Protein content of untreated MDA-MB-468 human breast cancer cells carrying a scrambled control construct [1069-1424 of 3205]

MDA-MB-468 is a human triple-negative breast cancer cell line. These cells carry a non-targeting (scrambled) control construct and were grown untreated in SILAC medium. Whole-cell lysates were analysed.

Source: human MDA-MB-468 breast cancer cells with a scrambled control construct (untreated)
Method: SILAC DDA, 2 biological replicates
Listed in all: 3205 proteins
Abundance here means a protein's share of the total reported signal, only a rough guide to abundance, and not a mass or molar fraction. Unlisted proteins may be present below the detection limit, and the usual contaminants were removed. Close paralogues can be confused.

HSDL2 (Hydroxysteroid dehydrogenase-like protein 2): 95 ppm; GRB2 (Growth factor receptor-bound protein 2): 94 ppm; RPS6KA1 (Ribosomal protein S6 kinase alpha-1): 94 ppm; NMT1 (Glycylpeptide N-tetradecanoyltransferase 1): 93 ppm; ATP6V1C1 (V-type proton ATPase subunit C 1): 93 ppm; SCRIB (Protein scribble homolog): 92 ppm; ETF1 (Eukaryotic peptide chain release factor subunit 1): 92 ppm; BSG (Basigin): 92 ppm; SF3B5 (Splicing factor 3B subunit 5): 92 ppm; COX6C (Cytochrome c oxidase subunit 6C): 92 ppm; PITRM1 (Presequence protease, mitochondrial): 91 ppm; PADI2 (Protein-arginine deiminase type-2): 91 ppm; KPNA1 (Importin subunit alpha-5): 91 ppm; CRYZ (Quinone oxidoreductase): 91 ppm; ARHGAP1 (Rho GTPase-activating protein 1): 91 ppm; NAT10 (RNA cytidine acetyltransferase): 91 ppm; TMED9 (Transmembrane emp24 domain-containing protein 9): 91 ppm; COX7A2 (Cytochrome c oxidase subunit 7A2, mitochondrial): 91 ppm; CAPG (Macrophage-capping protein): 90 ppm; BCCIP (BRCA2 and CDKN1A-interacting protein): 90 ppm; ENAH (Protein enabled homolog): 90 ppm; FKBP2 (Peptidyl-prolyl cis-trans isomerase FKBP2): 90 ppm; GDI1 (Rab GDP dissociation inhibitor alpha): 89 ppm; PDLIM1 (PDZ and LIM domain protein 1): 89 ppm; RHOC (Rho-related GTP-binding protein RhoC): 89 ppm; CRIP2 (Cysteine-rich protein 2): 89 ppm.
TSFM (Elongation factor Ts, mitochondrial): 89 ppm; CSDE1 (Cold shock domain-containing protein E1): 88 ppm; ARHGEF2 (Rho guanine nucleotide exchange factor 2): 88 ppm; RANBP2 (E3 SUMO-protein ligase RanBP2): 88 ppm; GNG12 (Guanine nucleotide-binding protein G(I)/G(S)/G(O) subunit gamma-12): 87 ppm; PAIP1 (Polyadenylate-binding protein-interacting protein 1): 87 ppm; RALA (Ras-related protein Ral-A): 87 ppm; EIF3K (Eukaryotic translation initiation factor 3 subunit K): 87 ppm; NME1 (Nucleoside diphosphate kinase A): 87 ppm; TIMM9 (Mitochondrial import inner membrane translocase subunit Tim9): 87 ppm; CLINT1 (Clathrin interactor 1): 87 ppm; LMAN1 (Protein ERGIC-53): 86 ppm; SRSF9 (Serine/arginine-rich splicing factor 9): 86 ppm; NDUFA8 (NADH dehydrogenase [ubiquinone] 1 alpha subcomplex subunit 8): 86 ppm; RRM1 (Ribonucleoside-diphosphate reductase large subunit): 86 ppm; G3BP2 (Ras GTPase-activating protein-binding protein 2): 86 ppm; FARSA (Phenylalanine--tRNA ligase alpha subunit): 86 ppm; GHITM (Growth hormone-inducible transmembrane protein): 86 ppm; RBM8A (RNA-binding protein 8A): 85 ppm; COX6A1 (Cytochrome c oxidase subunit 6A1, mitochondrial): 85 ppm; GPNMB (Transmembrane glycoprotein NMB): 84 ppm; YKT6 (Synaptobrevin homolog YKT6): 84 ppm; ACOT13 (Acyl-coenzyme A thioesterase 13): 84 ppm; NUDCD1 (NudC domain-containing protein 1): 84 ppm; MAP2K2 (Dual specificity mitogen-activated protein kinase kinase 2): 83 ppm; EMC1 (ER membrane protein complex subunit 1): 83 ppm.
TXLNA (Alpha-taxilin): 83 ppm; NT5E (5'-nucleotidase): 83 ppm; FARSB (Phenylalanine--tRNA ligase beta subunit): 83 ppm; PIR (Pirin): 83 ppm; HERC4 (Probable E3 ubiquitin-protein ligase HERC4): 83 ppm; STAT1 (Signal transducer and activator of transcription 1-alpha/beta): 82 ppm; REEP5 (Receptor expression-enhancing protein 5): 82 ppm; SNX12 (Sorting nexin-12): 82 ppm; SQOR (Sulfide:quinone oxidoreductase, mitochondrial): 82 ppm; FDFT1 (Squalene synthase): 82 ppm; DDAH2 (Putative hydrolase DDAH2): 81 ppm; PSIP1 (PC4 and SFRS1-interacting protein): 81 ppm; ACADM (Medium-chain specific acyl-CoA dehydrogenase, mitochondrial): 81 ppm; COPS2 (COP9 signalosome complex subunit 2): 81 ppm; CARHSP1 (Calcium-regulated heat-stable protein 1): 81 ppm; ATXN2L (Ataxin-2-like protein): 81 ppm; DDX46 (Probable ATP-dependent RNA helicase DDX46): 81 ppm; NCAPG (Condensin complex subunit 3): 81 ppm; EMD (Emerin): 81 ppm; SRRM1 (Serine/arginine repetitive matrix protein 1): 80 ppm; ECPAS (Proteasome adapter and scaffold protein ECM29): 80 ppm; ALDH1B1 (Aldehyde dehydrogenase X, mitochondrial): 80 ppm; LSM2 (U6 snRNA-associated Sm-like protein LSm2): 80 ppm; MPST (3-mercaptopyruvate sulfurtransferase): 80 ppm; NUP210 (Nuclear pore membrane glycoprotein 210): 80 ppm; HMGA1 (High mobility group protein HMG-I/HMG-Y): 80 ppm.
GPD2 (Glycerol-3-phosphate dehydrogenase, mitochondrial): 79 ppm; LAMP1 (Lysosome-associated membrane glycoprotein 1): 79 ppm; MTAP (S-methyl-5'-thioadenosine phosphorylase): 79 ppm; PTCD3 (Small ribosomal subunit protein mS39): 79 ppm; NSF (Vesicle-fusing ATPase): 79 ppm; NAA10 (N-alpha-acetyltransferase 10): 79 ppm; MYDGF (Myeloid-derived growth factor): 79 ppm; CLUH (Clustered mitochondria protein homolog): 79 ppm; HEATR1 (HEAT repeat-containing protein 1): 79 ppm; AP2M1 (AP-2 complex subunit mu): 79 ppm; GNB4 (Guanine nucleotide-binding protein subunit beta-4): 79 ppm; PSMG1 (Proteasome assembly chaperone 1): 78 ppm; GIPC1 (PDZ domain-containing protein GIPC1): 78 ppm; MCCC2 (Methylcrotonoyl-CoA carboxylase beta chain, mitochondrial): 78 ppm; GSS (Glutathione synthetase): 78 ppm; TP53 (Cellular tumor antigen p53): 78 ppm; ERO1A (ERO1-like protein alpha): 78 ppm; ATAD3A (ATPase family AAA domain-containing protein 3A): 78 ppm; EIF3H (Eukaryotic translation initiation factor 3 subunit H): 78 ppm; PTCD1/ATP5MF (Pentatricopeptide repeat-containing protein 1, mitochondrial): 78 ppm; FXR1 (RNA-binding protein FXR1): 77 ppm; TNPO3 (Transportin-3): 77 ppm; DYNC1LI2 (Cytoplasmic dynein 1 light intermediate chain 2): 77 ppm; CTSC (Dipeptidyl peptidase 1): 77 ppm; H1-0 (Histone H1.0): 77 ppm; HACD3 (Very-long-chain (3R)-3-hydroxyacyl-CoA dehydratase 3): 77 ppm.
NIPSNAP2 (Protein NipSnap homolog 2): 76 ppm; SMU1 (WD40 repeat-containing protein SMU1): 76 ppm; SORD (Sorbitol dehydrogenase): 76 ppm; ISOC2 (Isochorismatase domain-containing protein 2): 76 ppm; LYPLA1 (Acyl-protein thioesterase 1): 76 ppm; DNAJC9 (DnaJ homolog subfamily C member 9): 75 ppm; ADSS2 (Adenylosuccinate synthetase isozyme 2): 75 ppm; LSM4 (U6 snRNA-associated Sm-like protein LSm4): 75 ppm; PPP6C (Serine/threonine-protein phosphatase 6 catalytic subunit): 75 ppm; NCBP1 (Nuclear cap-binding protein subunit 1): 75 ppm; CCAR1 (Cell division cycle and apoptosis regulator protein 1): 75 ppm; CDC27 (Cell division cycle protein 27 homolog): 75 ppm; DFFA (DNA fragmentation factor subunit alpha): 74 ppm; CAMK2G (Calcium/calmodulin-dependent protein kinase type II subunit gamma): 74 ppm; IDH3A (Isocitrate dehydrogenase [NAD] subunit alpha, mitochondrial): 74 ppm; SH3BGRL3 (SH3 domain-binding glutamic acid-rich-like protein 3): 74 ppm; ARL6IP5 (PRA1 family protein 3): 74 ppm; TIMM13 (Mitochondrial import inner membrane translocase subunit Tim13): 74 ppm; SEC61B (Protein transport protein Sec61 subunit beta): 74 ppm; LSM7 (U6 snRNA-associated Sm-like protein LSm7): 74 ppm; ATP6V1E1 (V-type proton ATPase subunit E 1): 73 ppm; PELP1 (Proline-, glutamic acid- and leucine-rich protein 1): 73 ppm; NDUFB10 (NADH dehydrogenase [ubiquinone] 1 beta subcomplex subunit 10): 73 ppm; OXCT1 (Succinyl-CoA:3-ketoacid coenzyme A transferase 1, mitochondrial): 73 ppm; H1-2 (Histone H1.2): 73 ppm; SHMT1 (Serine hydroxymethyltransferase, cytosolic): 73 ppm.
RNPS1 (RNA-binding protein with serine-rich domain 1): 72 ppm; ILVBL (2-hydroxyacyl-CoA lyase 2): 72 ppm; MTA2 (Metastasis-associated protein MTA2): 72 ppm; TOP2A (DNA topoisomerase 2-alpha): 72 ppm; CCDC47 (PAT complex subunit CCDC47): 72 ppm; NCKAP1 (Nck-associated protein 1): 71 ppm; PTPA (Serine/threonine-protein phosphatase 2A activator): 71 ppm; PRPSAP1 (Phosphoribosyl pyrophosphate synthase-associated protein 1): 71 ppm; ALDH1L1 (Cytosolic 10-formyltetrahydrofolate dehydrogenase): 70 ppm; PSMB8 (Proteasome subunit beta type-8): 70 ppm; DPY30 (Protein dpy-30 homolog): 70 ppm; PHPT1 (14 kDa phosphohistidine phosphatase): 70 ppm; MRPS22 (Small ribosomal subunit protein mS22): 70 ppm; SMARCA5 (SWI/SNF-related matrix-associated actin-dependent regulator of chromatin subfamily A member 5): 70 ppm; APEH (Acylamino-acid-releasing enzyme): 70 ppm; TYMS (Thymidylate synthase): 70 ppm; FUBP3 (Far upstream element-binding protein 3): 70 ppm; SAP18 (Histone deacetylase complex subunit SAP18): 70 ppm; SNRPA1 (U2 small nuclear ribonucleoprotein A'): 70 ppm; TMX1 (Thioredoxin-related transmembrane protein 1): 69 ppm; ITPA (Inosine triphosphate pyrophosphatase): 69 ppm; AP2A2 (AP-2 complex subunit alpha-2): 69 ppm; LBR (Delta(14)-sterol reductase LBR): 69 ppm; NOMO2/NOMO3 (BOS complex subunit NOMO2): 69 ppm; FLOT1 (Flotillin-1): 69 ppm; CAPZA2 (F-actin-capping protein subunit alpha-2): 68 ppm.
VBP1 (Prefoldin subunit 3): 68 ppm; SON (Protein SON): 68 ppm; UQCRH (Cytochrome b-c1 complex subunit 6, mitochondrial): 68 ppm; GNL3 (Guanine nucleotide-binding protein-like 3): 68 ppm; GLS (Glutaminase kidney isoform, mitochondrial): 67 ppm; USP10 (Ubiquitin carboxyl-terminal hydrolase 10): 67 ppm; PPIH (Peptidyl-prolyl cis-trans isomerase H): 67 ppm; SYAP1 (Synapse-associated protein 1): 67 ppm; LSM8 (U6 snRNA-associated Sm-like protein LSm8): 67 ppm; EBNA1BP2 (Probable rRNA-processing protein EBP2): 67 ppm; XPO5 (Exportin-5): 67 ppm; ACSS2 (Acetyl-coenzyme A synthetase, cytoplasmic): 66 ppm; MME (Neprilysin): 66 ppm; PTRHD1 (Putative peptidyl-tRNA hydrolase PTRHD1): 66 ppm; CIAPIN1 (Anamorsin): 66 ppm; GPX4 (Phospholipid hydroperoxide glutathione peroxidase GPX4): 66 ppm; SCAMP3 (Secretory carrier-associated membrane protein 3): 66 ppm; DYNLRB1/DYNLRB2 (Dynein light chain roadblock-type 1): 66 ppm; CHMP4B (Charged multivesicular body protein 4b): 66 ppm; RTCA (RNA 3'-terminal phosphate cyclase): 66 ppm; HEXB (Beta-hexosaminidase subunit beta): 66 ppm; UBR4 (E3 ubiquitin-protein ligase UBR4): 65 ppm; FDXR (NADPH:adrenodoxin oxidoreductase, mitochondrial): 65 ppm; ERP44 (Endoplasmic reticulum resident protein 44): 65 ppm; STXBP2 (Syntaxin-binding protein 2): 65 ppm; KPNA3 (Importin subunit alpha-4): 65 ppm.
TPP1 (Tripeptidyl-peptidase 1): 65 ppm; CHERP (Calcium homeostasis endoplasmic reticulum protein): 65 ppm; ARPC5 (Actin-related protein 2/3 complex subunit 5): 64 ppm; TIMM8A (Mitochondrial import inner membrane translocase subunit Tim8 A): 64 ppm; GTF2F2 (General transcription factor IIF subunit 2): 64 ppm; CPT1A (Carnitine O-palmitoyltransferase 1, liver isoform): 64 ppm; ALDH1A3 (Retinaldehyde dehydrogenase 3): 64 ppm; MYO1C (Unconventional myosin-Ic): 64 ppm; RPRD1B (Regulation of nuclear pre-mRNA domain-containing protein 1B): 63 ppm; PMPCB (Mitochondrial-processing peptidase subunit beta): 63 ppm; SBDS (Ribosome maturation protein SBDS): 63 ppm; ABCF2 (ATP-binding cassette sub-family F member 2): 63 ppm; GMFB (Glia maturation factor beta): 63 ppm; MAPK1 (Mitogen-activated protein kinase 1): 63 ppm; FLOT2 (Flotillin-2): 63 ppm; UBA5 (Ubiquitin-like modifier-activating enzyme 5): 63 ppm; TOMM22 (Mitochondrial import receptor subunit TOM22 homolog): 63 ppm; ADGRE5 (Adhesion G protein-coupled receptor E5): 62 ppm; TOR1AIP1 (Torsin-1A-interacting protein 1): 62 ppm; TCERG1 (Transcription elongation regulator 1): 62 ppm; RER1 (Protein RER1): 62 ppm; NAE1 (NEDD8-activating enzyme E1 regulatory subunit): 62 ppm; THEM6 (Protein THEM6): 62 ppm; COPS4 (COP9 signalosome complex subunit 4): 62 ppm; SRSF5 (Serine/arginine-rich splicing factor 5): 62 ppm; SGPL1 (Sphingosine-1-phosphate lyase 1): 62 ppm.
PMPCA (Mitochondrial-processing peptidase subunit alpha): 62 ppm; GMDS (GDP-mannose 4,6 dehydratase): 62 ppm; LUC7L3 (Luc7-like protein 3): 62 ppm; SHTN1 (Shootin-1): 62 ppm; NDUFA4 (Cytochrome c oxidase subunit NDUFA4): 61 ppm; WDR43 (WD repeat-containing protein 43): 61 ppm; HNRNPH2 (Heterogeneous nuclear ribonucleoprotein H2): 61 ppm; ARL1 (ADP-ribosylation factor-like protein 1): 61 ppm; SRP72 (Signal recognition particle subunit SRP72): 61 ppm; MRPL4 (Large ribosomal subunit protein uL4m): 61 ppm; ACOT9 (Acyl-coenzyme A thioesterase 9, mitochondrial): 61 ppm; DHCR7 (7-dehydrocholesterol reductase): 61 ppm; ALDH5A1 (Succinate-semialdehyde dehydrogenase, mitochondrial): 61 ppm; RPE (Ribulose-phosphate 3-epimerase): 61 ppm; COX7C (Cytochrome c oxidase subunit 7C, mitochondrial): 60 ppm; MGST1 (Microsomal glutathione S-transferase 1): 60 ppm; NDUFA13 (NADH dehydrogenase [ubiquinone] 1 alpha subcomplex subunit 13): 60 ppm; TMCO1 (Calcium load-activated calcium channel): 60 ppm; DBT (Lipoamide acyltransferase component of branched-chain alpha-keto acid dehydrogenase complex, mitochondrial): 60 ppm; TWF1 (Twinfilin-1): 60 ppm; ADI1 (Acireductone dioxygenase): 60 ppm; SNX3 (Sorting nexin-3): 60 ppm; ME1 (NADP-dependent malic enzyme): 60 ppm; NUP205 (Nuclear pore complex protein Nup205): 59 ppm; RAB8A (Ras-related protein Rab-8A): 59 ppm; STK24 (Serine/threonine-protein kinase 24): 59 ppm.
HDGFL2 (Hepatoma-derived growth factor-related protein 2): 59 ppm; PLS1 (Plastin-1): 59 ppm; PSMD9 (26S proteasome non-ATPase regulatory subunit 9): 59 ppm; KIFC1 (Kinesin-like protein KIFC1): 59 ppm; TAF15 (TATA-binding protein-associated factor 2N): 59 ppm; TM9SF3 (Transmembrane 9 superfamily member 3): 59 ppm; HDAC2 (Histone deacetylase 2): 59 ppm; TIPRL (TIP41-like protein): 59 ppm; CSTF2/CSTF2T (Cleavage stimulation factor subunit 2): 59 ppm; KIFBP (KIF-binding protein): 58 ppm; CALD1 (Caldesmon): 58 ppm; GOLPH3 (Golgi phosphoprotein 3): 58 ppm; PPID (Peptidyl-prolyl cis-trans isomerase D): 58 ppm; TIMM44 (Mitochondrial import inner membrane translocase subunit TIM44): 58 ppm; CSNK2B (Casein kinase II subunit beta): 58 ppm; PSMD5 (26S proteasome non-ATPase regulatory subunit 5): 58 ppm; ITGAV (Integrin alpha-V): 58 ppm; REXO2 (Oligoribonuclease, mitochondrial): 58 ppm; ADRM1 (Proteasomal ubiquitin receptor ADRM1): 58 ppm; NPLOC4 (Nuclear protein localization protein 4 homolog): 57 ppm; JPT2 (Jupiter microtubule associated homolog 2): 57 ppm; PDXDC1 (Pyridoxal-dependent decarboxylase domain-containing protein 1): 57 ppm; MAGED2 (Melanoma-associated antigen D2): 57 ppm; MEMO1 (Protein MEMO1): 57 ppm; ENSA (Alpha-endosulfine): 57 ppm; NPM3 (Nucleoplasmin-3): 57 ppm.
OSBPL9 (Oxysterol-binding protein-related protein 9): 57 ppm; NCAPH (Condensin complex subunit 2): 57 ppm; AGK (Acylglycerol kinase, mitochondrial): 57 ppm; SRSF11 (Serine/arginine-rich splicing factor 11): 57 ppm; EIF2AK2 (Interferon-induced, double-stranded RNA-activated protein kinase): 57 ppm; SEPTIN10 (Septin-10): 56 ppm; EML4 (Echinoderm microtubule-associated protein-like 4): 56 ppm; ERAP1 (Endoplasmic reticulum aminopeptidase 1): 56 ppm; CUL1 (Cullin-1): 56 ppm; GLB1 (Beta-galactosidase): 56 ppm; PNN (Pinin): 56 ppm; CBR3 (Carbonyl reductase [NADPH] 3): 56 ppm; PYGL (Glycogen phosphorylase, liver form): 56 ppm; VPS45 (Vacuolar protein sorting-associated protein 45): 55 ppm; H2AC21 (Histone H2A type 2-B): 55 ppm; SYPL1 (Synaptophysin-like protein 1): 55 ppm; ATOX1 (Copper transport protein ATOX1): 55 ppm; COX17 (Cytochrome c oxidase copper chaperone): 55 ppm; SEC22B (Vesicle-trafficking protein SEC22b): 55 ppm; USP7 (Ubiquitin carboxyl-terminal hydrolase 7): 55 ppm; AGL (Glycogen debranching enzyme): 55 ppm; UBE2K (Ubiquitin-conjugating enzyme E2 K): 55 ppm; GLUL (Glutamine synthetase): 55 ppm; POLR2B (DNA-directed RNA polymerase II subunit RPB2): 55 ppm; MANF (Mesencephalic astrocyte-derived neurotrophic factor): 55 ppm; SGTA (Small glutamine-rich tetratricopeptide repeat-containing protein alpha): 55 ppm.
DHCR24 (Delta(24)-sterol reductase): 55 ppm; CASK (Peripheral plasma membrane protein CASK): 54 ppm; SLC16A1 (Monocarboxylate transporter 1): 54 ppm; YBX3 (Y-box-binding protein 3): 54 ppm; NDUFAB1 (Acyl carrier protein, mitochondrial): 54 ppm; PDHX (Pyruvate dehydrogenase protein X component, mitochondrial): 54 ppm; MOGS (Mannosyl-oligosaccharide glucosidase): 54 ppm; SF3A2 (Splicing factor 3A subunit 2): 54 ppm; AP1G2 (AP-1 complex subunit gamma-like 2): 54 ppm; EIF3J (Eukaryotic translation initiation factor 3 subunit J): 54 ppm; SPR (Sepiapterin reductase): 54 ppm; PPP6R3 (Serine/threonine-protein phosphatase 6 regulatory subunit 3): 54 ppm; NDUFA10 (NADH dehydrogenase [ubiquinone] 1 alpha subcomplex subunit 10, mitochondrial): 53 ppm; SUCLG2 (Succinate--CoA ligase [GDP-forming] subunit beta, mitochondrial): 53 ppm; DCTPP1 (dCTP pyrophosphatase 1): 53 ppm; DNPH1 (5-hydroxymethyl-dUMP N-hydrolase): 53 ppm; AP1M2 (AP-1 complex subunit mu-2): 53 ppm; STAU1 (Double-stranded RNA-binding protein Staufen homolog 1): 53 ppm; GALK1 (Galactokinase): 53 ppm; SLC2A1 (Solute carrier family 2, facilitated glucose transporter member 1): 53 ppm; GFUS (GDP-L-fucose synthase): 53 ppm; ATP6V1G1 (V-type proton ATPase subunit G 1): 52 ppm; ASMTL (Probable bifunctional dTTP/UTP pyrophosphatase/methyltransferase protein): 52 ppm; TRIM25 (E3 ubiquitin/ISG15 ligase TRIM25): 52 ppm; NT5C2 (Cytosolic purine 5'-nucleotidase): 52 ppm; AK1 (Adenylate kinase isoenzyme 1): 52 ppm.
PFDN6 (Prefoldin subunit 6): 52 ppm; STOM (Stomatin): 52 ppm; RAD50 (DNA repair protein RAD50): 52 ppm; MRPS31 (Small ribosomal subunit protein mS31): 52 ppm; RBM4 (RNA-binding protein 4): 52 ppm; UBE2V1 (Ubiquitin-conjugating enzyme E2 variant 1): 52 ppm; ATP6V1B1 (V-type proton ATPase subunit B, kidney isoform): 52 ppm; GPS1 (COP9 signalosome complex subunit 1): 52 ppm; TMOD3 (Tropomodulin-3): 51 ppm; NDUFA9 (NADH dehydrogenase [ubiquinone] 1 alpha subcomplex subunit 9, mitochondrial): 51 ppm; CPSF6 (Cleavage and polyadenylation specificity factor subunit 6): 51 ppm; CD81 (CD81 antigen): 51 ppm; NAPA (Alpha-soluble NSF attachment protein): 51 ppm; NDRG3 (Protein NDRG3): 51 ppm; CNPY2 (Protein canopy homolog 2): 51 ppm; SDHC (Succinate dehydrogenase cytochrome b560 subunit, mitochondrial): 51 ppm; UFD1 (Ubiquitin recognition factor in ER-associated degradation protein 1): 51 ppm; SERPINB6 (Serpin B6): 51 ppm; COPG2 (Coatomer subunit gamma-2): 51 ppm; CNP (2',3'-cyclic-nucleotide 3'-phosphodiesterase): 51 ppm; SUSD2 (Sushi domain-containing protein 2): 51 ppm; AP3B1 (AP-3 complex subunit beta-1): 51 ppm; CDKN2A (Cyclin-dependent kinase inhibitor 2A): 51 ppm; CLNS1A (Methylosome subunit pICln): 51 ppm; TIMM50 (Mitochondrial import inner membrane translocase subunit TIM50): 51 ppm; MRPL15 (Large ribosomal subunit protein uL15m): 51 ppm.
VPS53 (Vacuolar protein sorting-associated protein 53 homolog): 50 ppm; TMED2 (Transmembrane emp24 domain-containing protein 2): 50 ppm; ATP5ME (ATP synthase F(0) complex subunit e, mitochondrial): 50 ppm; EDF1 (Endothelial differentiation-related factor 1): 50 ppm; IDE (Insulin-degrading enzyme): 50 ppm; PPCS (Phosphopantothenate--cysteine ligase): 50 ppm; SACM1L (Phosphatidylinositol-3-phosphatase SAC1): 50 ppm; POLD1 (DNA polymerase delta catalytic subunit): 50 ppm; TBCB (Tubulin-folding cofactor B): 50 ppm; CARM1 (Histone-arginine methyltransferase CARM1): 50 ppm; MTREX (Exosome RNA helicase MTR4): 50 ppm; HDHD5 (Haloacid dehalogenase-like hydrolase domain-containing 5): 50 ppm; RPA3 (Replication protein A 14 kDa subunit): 49 ppm; LRRK1 (Leucine-rich repeat serine/threonine-protein kinase 1): 49 ppm; PSMG4 (Proteasome assembly chaperone 4): 49 ppm; PRKAR1A (cAMP-dependent protein kinase type I-alpha regulatory subunit): 49 ppm; XPO7 (Exportin-7): 49 ppm; XRN2 (5'-3' exoribonuclease 2): 49 ppm.